## Urine lipids in human Alport syndrome compared with diabetic kidney disease (positive-ion LC-MS)

Alport syndrome is an inherited disorder of type IV collagen (COL4A3, COL4A4 or COL4A5) that damages the glomerular basement membrane. Diabetic kidney disease is kidney injury caused by diabetes. Urine from patients with either autosomal dominant or X-linked Alport syndrome was compared with urine from patients with biopsy-proven diabetic kidney disease, using reversed-phase liquid chromatography and time-of-flight mass spectrometry in positive ion mode.

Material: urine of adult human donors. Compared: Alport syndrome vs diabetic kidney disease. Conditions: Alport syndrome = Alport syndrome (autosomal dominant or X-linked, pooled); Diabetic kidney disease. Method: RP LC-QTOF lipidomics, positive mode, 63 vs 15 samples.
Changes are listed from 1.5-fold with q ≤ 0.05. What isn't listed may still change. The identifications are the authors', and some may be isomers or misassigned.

Of 180 compounds tested, 9 were higher and 27 lower in “Alport syndrome” than in “Diabetic kidney disease”.

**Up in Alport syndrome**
* CAR 9:0 — 2.3×, 53/63 agree, q=0.003
* CAR 11:0 — 1.8×, 51/63 agree, q=0.02
* CAR 8:1 — 1.8×, 56/63 agree, q=0.003
* CAR 9:1 — 1.8×, 50/63 agree, q=0.02
* CAR 11:1 — 1.8×, 50/63 agree, q=0.02
* MG 18:2 — 1.7×, 51/63 agree, q=0.01
* CAR 10:0 — 1.5×, 48/63 agree, q=0.03
* MG 18:3 — 1.5×, 50/63 agree, q=0.02
* CAR 13:1 — 1.5×, 46/63 agree, q=0.04

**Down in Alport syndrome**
* PC 36:4 — 6.8×, 59/63 agree, q=6e-05
* PC O-16:1;O_20:4 — 6.8×, 59/63 agree, q=6e-05
* PC 34:1 — 4.9×, 59/63 agree, q=6e-05
* PC 34:2 — 4.9×, 57/63 agree, q=0.0004
* PC 18:0_20:4 — 4.4×, 59/63 agree, q=0.0002
* PC 18:1_20:4 — 4.2×, 58/63 agree, q=0.0002
* PC 18:0_18:2 — 3.7×, 57/63 agree, q=0.001
* PC 16:0_20:3 — 3.7×, 57/63 agree, q=0.0002
* PC 16:0_22:6 — 3.2×, 58/63 agree, q=0.0002
* SM 34:1;O2 — 3.1×, 59/63 agree, q=0.0002
* PC O-38:5 — 3×, 59/63 agree, q=0.0002
* PC 16:1_20:2 — 2.6×, 58/63 agree, q=0.002
* PC 14:0_18:0 — 2×, 58/63 agree, q=0.0004
* SM 36:1;O2 — 1.9×, 59/63 agree, q=0.0005
* PC 36:0 — 1.9×, 58/63 agree, q=0.002
* CAR 22:5 — 1.9×, 58/63 agree, q=0.006
* LPC 20:4 — 1.9×, 59/63 agree, q=0.002
* SM 16:0_18:2;O2 — 1.8×, 59/63 agree, q=0.002
* PC O-18:0_18:3;O — 1.7×, 59/63 agree, q=0.002
* PC O-36:4 — 1.7×, 59/63 agree, q=0.002
* PC O-18:2;O_18:0 — 1.6×, 59/63 agree, q=0.003
* PC 18:0_18:1 — 1.6×, 59/63 agree, q=0.003
* TG 49:4 — 1.6×, 59/63 agree, q=0.004
* SM 15:0;O2/17:1 — 1.6×, 59/63 agree, q=0.005
* PC 20:2_20:4 — 1.5×, 58/63 agree, q=0.002
* SM 34:0;O2 — 1.5×, 59/63 agree, q=0.003
* SM 36:2;O2 — 1.5×, 59/63 agree, q=0.003

Acylcarnitines with 8 to 13 carbon acyl chains and two monoacylglycerols were higher in Alport urine. Phosphatidylcholines and sphingomyelins, the main lipids of lipoprotein surfaces, were lower, many phosphatidylcholines several-fold. Diabetes itself changes circulating lipids, so not every difference reflects the kidney disease alone.